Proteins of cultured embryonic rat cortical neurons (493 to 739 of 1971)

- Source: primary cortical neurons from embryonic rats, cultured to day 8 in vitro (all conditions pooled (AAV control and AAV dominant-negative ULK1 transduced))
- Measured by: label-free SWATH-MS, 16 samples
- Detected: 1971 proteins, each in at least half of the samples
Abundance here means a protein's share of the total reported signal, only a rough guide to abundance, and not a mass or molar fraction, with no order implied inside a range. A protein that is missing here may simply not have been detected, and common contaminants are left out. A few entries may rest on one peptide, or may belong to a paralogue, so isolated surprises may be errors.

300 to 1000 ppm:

| Symbol | Description |
| --- | --- |
| Acad9 | Complex I assembly factor ACAD9, mitochondrial |
| Aco1 | Aconitate hydratase |
| Acsl4 | Long-chain-fatty-acid--CoA ligase 4 |
| Adrm1 | Proteasomal ubiquitin receptor ADRM1 |
| Agap3 | Protein Agap3 |
| Ank2 | Protein Ank2 |
| Anp32b | Acidic leucine-rich nuclear phosphoprotein 32 family member B |
| Ap1m1 | AP-1 complex subunit mu-1 |
| Arl3 | ADP-ribosylation factor-like protein 3 |
| Arl6ip5 | PRA1 family protein 3 |
| Atox1 | Copper transport protein ATOX1 |
| Atp2b1 | Plasma membrane calcium-transporting ATPase 1 |
| Atp5f1e | ATP synthase F(1) complex subunit epsilon, mitochondrial |
| Atp6v0d1 | ATPase, H+ transporting, lysosomal 38kDa, V0 subunit d1 |
| C1qbp | Complement component 1 Q subcomponent-binding protein, mitochondrial |
| Cacna2d1 | Voltage-dependent calcium channel subunit alpha-2/delta-1 |
| Cacybp | Calcyclin-binding protein |
| Camk2b | Calcium/calmodulin-dependent protein kinase II, beta, isoform CRA_c |
| Casp3 | Caspase-3 |
| Cbr1 | Carbonyl reductase [NADPH] 1 |
| Ccar2 | Protein Ccar2 |
| Cd200 | OX-2 membrane glycoprotein |
| Cep170 | Centrosomal protein of 170 kDa |
| Ckap4 | Cytoskeleton-associated protein 4 (Predicted) |
| Clasp2 | CLIP-associating protein 2 |
| Cmpk1 | UMP-CMP kinase |
| Cnbp | CCHC-type zinc finger nucleic acid binding protein |
| Cntn1 | Contactin-1 |
| Copa | Coatomer subunit alpha |
| Copb1 | Coatomer subunit beta |
| Copb2 | Coatomer subunit beta' |
| Cox5b | Cytochrome c oxidase subunit 5B, mitochondrial |
| Crym | Ketimine reductase mu-crystallin |
| Cyb5r3 | NADH-cytochrome b5 reductase 3 |
| Dctn3 | Protein Dctn3 |
| Ddb1 | DNA damage-binding protein 1 |
| Ddx1 | ATP-dependent RNA helicase DDX1 |
| Denr | Density-regulated protein |
| Dhx15 | DEAH (Asp-Glu-Ala-His) box polypeptide 15 (Predicted), isoform CRA_b |
| Dtd1 | D-tyrosyl-tRNA(Tyr) deacylase |
| Dync1li1 | Cytoplasmic dynein 1 light intermediate chain 1 |
| Dync1li2 | Cytoplasmic dynein 1 light intermediate chain 2 |
| Dynlrb1 | Dynein light chain roadblock-type 1 |
| Eif3a | Eukaryotic translation initiation factor 3 subunit A |
| Eif4a2 | Eukaryotic initiation factor 4A-II |
| Eif4a3 | Eukaryotic initiation factor 4A-III |
| Epm2aip1 | Protein Epm2aip1 |
| Erc1 | ELKS/Rab6-interacting/CAST family member 1 |
| Erlin2 | Erlin-2 |
| Erp29 | Endoplasmic reticulum resident protein 29 |
| Fabp3 | Fatty acid-binding protein, heart |
| G3bp1 | Protein G3bp1 |
| Gdap1 | Ganglioside-induced differentiation-associated-protein 1 (Predicted) |
| Glod4 | Glyoxalase domain-containing protein 4 |
| Gmfb | Glia maturation factor beta |
| Gpd1l | Glycerol-3-phosphate dehydrogenase |
| Gphn | Gephyrin |
| Grpel1 | GrpE protein homolog |
| Gsk3a | Glycogen synthase kinase-3 alpha |
| Gsk3b | Glycogen synthase kinase 3 beta, isoform CRA_b |
| Gspt1 | G1 to S phase transition 1 |
| Guk1 | Guanylate kinase 1, isoform CRA_a |
| Hadhb | Trifunctional enzyme subunit beta, mitochondrial |
| Hdgfl3 | Hepatoma-derived growth factor-related protein 3 |
| Hprt1 | Hypoxanthine-guanine phosphoribosyltransferase |
| Hsd17b10 | 3-hydroxyacyl-CoA dehydrogenase type-2 |
| Hsd17b4 | Hsd17b4 protein |
| Impdh2 | Inosine-5'-monophosphate dehydrogenase 2 |
| Kif1a | Kinesin-like protein KIF1A |
| Lasp1 | LIM and SH3 domain protein 1 |
| Letm1 | Mitochondrial proton/calcium exchanger protein |
| Lin7c | Protein lin-7 homolog C |
| LOC100359503 | Protein LOC100359503 |
| LOC100360057 | Protein LOC100360057 |
| LOC100362339 | Protein LOC100362339 |
| LOC100911847 | Protein LOC100911847 |
| LOC103690091 | Proprotein convertase subtilisin/kexin type 1 inhibitor |
| Lrpap1 | Alpha-2-macroglobulin receptor-associated protein |
| Lss | Terpene cyclase/mutase family member |
| Macf1 | Microtubule-actin cross-linking factor 1 |
| Manf | Arginine-rich, mutated in early stage tumors (Predicted), isoform CRA_b |
| Map1s | Microtubule-associated protein 1S |
| Mpc2 | Mitochondrial pyruvate carrier 2 |
| Mpst | 3-mercaptopyruvate sulfurtransferase |
| Mt-co2 | Cytochrome c oxidase subunit 2 |
| Myef2 | Protein Myef2 |
| Myl12b | Myosin regulatory light chain 12B |
| Naca | Protein Naca |
| Nans | N-acetylneuraminic acid synthase |
| Napa | Alpha-soluble NSF attachment protein |
| Nasp | Nuclear autoantigenic sperm protein |
| Ncam2 | Protein Ncam2 |
| Ndufb11 | NADH dehydrogenase (Ubiquinone) 1 beta subcomplex, 11 (Predicted) |
| Ndufs2 | NADH dehydrogenase [ubiquinone] iron-sulfur protein 2, mitochondrial |
| Ndufs3 | NADH dehydrogenase (Ubiquinone) Fe-S protein 3 (Predicted), isoform CRA_c |
| Necap1 | Adaptin ear-binding coat-associated protein 1 |
| Nedd4 | E3 ubiquitin-protein ligase NEDD4 |
| Nedd8 |  |
| Nln | Neurolysin, mitochondrial |
| Nono | Non-POU domain-containing octamer-binding protein |
| Ogdh | 2-oxoglutarate dehydrogenase complex component E1 |
| Ola1 | Obg-like ATPase 1 |
| Pcyox1 | Prenylcysteine oxidase 1 |
| Pdap1 | 28 kDa heat- and acid-stable phosphoprotein |
| Pdia4 | Protein disulfide-isomerase A4 |
| Pfdn6 | H2-K region expressed gene 2, rat orthologue |
| Pfkm | ATP-dependent 6-phosphofructokinase |
| Pgd | 6-phosphogluconate dehydrogenase, decarboxylating |
| Pgm3 | Pgm3 protein |
| Phyhipl | Phytanoyl-CoA hydroxylase-interacting protein-like |
| Picalm | Phosphatidylinositol binding clathrin assembly protein, isoform CRA_c |
| Pld3 | 5'-3' exonuclease PLD3 |
| Ppp1ca | Serine/threonine-protein phosphatase PP1-alpha catalytic subunit |
| Ppp3r2 | Calcineurin subunit B type 2 |
| Prdx3 | Peroxiredoxin 3 |
| Prkar2a | cAMP-dependent protein kinase type II-alpha regulatory subunit |
| Psmc4 | 26S proteasome regulatory subunit 6B |
| Psmc5 | 26S proteasome regulatory subunit 8 |
| Psmd1 | 26S proteasome non-ATPase regulatory subunit 1 |
| Psmd12 | Proteasome (Prosome, macropain) 26S subunit, non-ATPase, 12 |
| Psmd14 | Proteasome (Prosome, macropain) 26S subunit, non-ATPase, 14 |
| Psmd4 | Antisecretory factor |
| Pspc1 | Paraspeckle component 1 |
| Puf60 | Poly(U)-binding-splicing factor PUF60 |
| Rab10 | RAB10, member RAS oncogene family |
| Rap1gds1 | Protein Rap1gds1 |
| Rap2b | Ras-related protein Rap-2b |
| Reep5 | Receptor expression-enhancing protein 5 |
| Rpl24 | 60S ribosomal protein L24 |
| Rpl5 | Large ribosomal subunit protein uL18 |
| Rps4x | 40S ribosomal protein S4 |
| Rps7 | 40S ribosomal protein S7 |
| Rras2 | Protein Rras2 |
| Rtcb | RNA-splicing ligase RtcB homolog |
| Rtn3 | Reticulon |
| Sarnp | SAP domain-containing ribonucleoprotein |
| Scp2 | Sterol carrier protein 2 |
| Sdhb | Succinate dehydrogenase [ubiquinone] iron-sulfur subunit, mitochondrial |
| Sec22b | Vesicle-trafficking protein SEC22b |
| Sec23a | Protein Sec23a |
| Septin3 | Neuronal-specific septin-3 |
| Sf3b1 | Protein Sf3b1 |
| Sf3b2 | Protein Sf3b2 |
| Sf3b3 | Protein Sf3b3 |
| Sfxn1 | Sideroflexin |
| Sh3bgrl3 | SH3 domain-binding glutamic acid-rich-like protein 3 |
| Skp1 | S-phase kinase-associated protein 1 |
| Slc25a11 | Mitochondrial 2-oxoglutarate/malate carrier protein |
| Slc7a5 | Large neutral amino acids transporter small subunit 1 |
| Snca | Alpha-synuclein |
| Soga3 | Protein Soga3 |
| Sptbn2 | Spectrin beta 3 |
| Srgap2 | SLIT-ROBO Rho GTPase-activating protein 2 |
| Stx12 | Syntaxin-12 |
| Sucla2 | Succinyl-CoA ligase subunit beta |
| Sugt1 | Protein SGT1 homolog |
| Syp | Synaptophysin |
| Timm13 | Mitochondrial import inner membrane translocase subunit Tim13 |
| Tm9sf2 | Transmembrane 9 superfamily member 2 |
| Tm9sf3 | Protein Tm9sf3 |
| Tmed7 | Transmembrane emp24 domain-containing protein 7 |
| Tmod2 | Tropomodulin-2 |
| Tmsb4x | Thymosin beta-4 |
| Tp53bp1 | Protein Tp53bp1 |
| Tpm1 | Tropomyosin alpha-1 chain |
| Trap1 | Heat shock protein 75 kDa, mitochondrial |
| Trim2 | Tripartite motif-containing protein 2 |
| Tsn | Protein Tsn |
| U2af1 | Protein U2af1 |
| Uggt1 | UDP-glucose:glycoprotein glucosyltransferase 1 |
| Usp9x | Protein Usp9x |
| Vps26b | Protein Vps26b |
| Wbp2 | WW domain binding protein 2, isoform CRA_b |
| Xpnpep1 | X-prolyl aminopeptidase (Aminopeptidase P) 1, soluble, isoform CRA_a |
| Yars | Tyrosine--tRNA ligase |
| Zfp207 | Protein Zfp207 |

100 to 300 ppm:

| Gene | Name |
| --- | --- |
| Acaca | Acetyl-CoA carboxylase 1 |
| Acyp1 | Acylphosphatase |
| Aimp1 | Protein Aimp1 |
| Apex1 | DNA repair nuclease/redox regulator APEX1 |
| Api5 | Api5 protein |
| Atp5me | ATP synthase F(0) complex subunit e, mitochondrial |
| Bpnt1 | 3'(2'),5'-bisphosphate nucleotidase 1 |
| Bub3 | Budding uninhibited by benzimidazoles 3 homolog (S. cerevisiae) |
| Cars | Cysteinyl-tRNA synthetase (Predicted), isoform CRA_b |
| Cdh2 | Cadherin-2 |
| Cirbp | Cold-inducible RNA-binding protein |
| Cotl1 | Coactosin-like protein |
| Ctnnb1 | Catenin (Cadherin associated protein), beta 1, isoform CRA_a |
| Dad1 | Dolichyl-diphosphooligosaccharide--protein glycosyltransferase subunit DAD1 |
| Ddx6 | Protein Ddx6 |
| Dnajc6 | DnaJ (Hsp40) homolog, subfamily C, member 6 (Predicted) |
| Eif3f | Eukaryotic translation initiation factor 3 subunit F |
| Eif3g | Eukaryotic translation initiation factor 3 subunit G |
| Fam49b | Fam49b protein |
| Fkbp2 | Peptidyl-prolyl cis-trans isomerase |
| Gfap | Glial fibrillary acidic protein |
| Glo1 | Lactoylglutathione lyase |
| Gmps | GMP synthase [glutamine-hydrolyzing] |
| Gnaz | Guanine nucleotide-binding protein G(z) subunit alpha |
| Gps1 | COP9 signalosome complex subunit 1 |
| Gsr | Glutathione reductase |
| Hdac6 | Protein Hdac6 |
| Hdgf | Hepatoma-derived growth factor |
| Hnrnpa0 | Protein Hnrnpa0 |
| Ilf2 | Ilf2 protein |
| Ipo7 | Importin 7 (Predicted), isoform CRA_c |
| LOC100365839 | 40S ribosomal protein S3a |
| LOC498555 | Protein LOC100362751 |
| Lzic | Protein LZIC |
| Map1a | Microtubule-associated protein 1A |
| Map1lc3b | Protein Map1lc3b2 |
| Mapre3 | Microtubule-associated protein RP/EB family member 3 |
| Nckap1 | Nck-associated protein 1 |
| Ndufa10 | NADH dehydrogenase [ubiquinone] 1 alpha subcomplex subunit 10, mitochondrial |
| Ndufb5 | NADH dehydrogenase (Ubiquinone) 1 beta subcomplex, 5 (Predicted), isoform CRA_b |
| Nme1 | Nucleoside diphosphate kinase A |
| Nudt3 | Diphosphoinositol polyphosphate phosphohydrolase 1 |
| Opcml | Opioid-binding protein/cell adhesion molecule |
| Pgm2l1 | Protein Pgm2l1 |
| Phpt1 | Phosphohistidine phosphatase 1 (Predicted), isoform CRA_a |
| Prdx5 | Peroxiredoxin 5, isoform CRA_c |
| Prps1 | Ribose-phosphate pyrophosphokinase 1 |
| Psma4 | Proteasome subunit alpha type-4 |
| Psmd7 | Proteasome (Prosome, macropain) 26S subunit, non-ATPase, 7 (Predicted) |
| Psme1 | Proteasome (Prosome, macropain) activator subunit 1 |
| Rars1 | Arginine--tRNA ligase, cytoplasmic |
| Rbmxl1b | Protein Rbmxl1b |
| Rpl14 | 60S ribosomal protein L14 |
| Rpl17 | 60S ribosomal protein L17 |
| Rpn2 | Dolichyl-diphosphooligosaccharide--protein glycosyltransferase subunit 2 |
| Rps24 | 40S ribosomal protein S24 |
| Sec61b | Protein Sec61b |
| Septin7 | Septin-7 |
| Serpinh1 | Serine (Or cysteine) proteinase inhibitor, clade H, member 1, isoform CRA_b |
| Sh3gl2 | Endophilin-A1 |
| Sh3glb1 | Endophilin-B1 |
| Shtn1 | Shootin-1 |
| Snrnp70 | Protein Snrnp70 |
| Strn4 | Protein Strn4 |
| Suclg1 | Succinate-CoA ligase, GDP-forming, alpha subunit, isoform CRA_b |
| Tcerg1 | Protein Tcerg1 |
| Tmpo | Lamina-associated polypeptide 2, isoform beta |
| Tpm3 | Tropomyosin alpha-3 chain |
| Tubb2a | Tubulin beta-2A chain |
| Twf1 | Twinfilin-1 |
| Vkorc1l1 | Vitamin K epoxide reductase complex subunit 1-like protein 1 |